== spe-15, Myosin motor domain-containing protein in Caenorhabditis elegans [Q9TZI9] ==

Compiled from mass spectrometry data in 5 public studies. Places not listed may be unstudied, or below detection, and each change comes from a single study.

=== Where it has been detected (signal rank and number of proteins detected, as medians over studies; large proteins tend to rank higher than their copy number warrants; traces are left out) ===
young adult: rank 2300 of 5200 (2 studies, 2000 to 2500)
whole animal: rank 3000 of 4300 (1 study)

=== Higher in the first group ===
adult day 10 vs adult day 1 [single whole adult Caenorhabditis elegans worms]: 2.1-fold (n=10)
adult day 10 vs adult day 5 [single whole adult Caenorhabditis elegans worms]: quantified only in Day 10 (n=10)

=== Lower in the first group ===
cisplatin (300 ug/ml, 6 h) vs untreated [1-day-old adult Caenorhabditis elegans wild-type worms]: 1.9-fold (n=4)
cisplatin (300 ug/ml, 6 h) vs untreated, in sek-1 mutants [1-day-old adult Caenorhabditis elegans sek-1 mutant worms]: 1.6-fold (n=4)

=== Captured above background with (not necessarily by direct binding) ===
Sip1 pull-down vs pre-immune serum control, at 20 °C [antiserum co-immunoprecipitations from lysate of mixed-stage Caenorhabditis elegans worms]: quantified only in Sip1 20 °C (n=3)
Hsp16.2 pull-down vs pre-immune serum control, at 20 °C [antiserum co-immunoprecipitations from lysate of mixed-stage Caenorhabditis elegans worms]: quantified only in Hsp16.2 20 °C (n=3)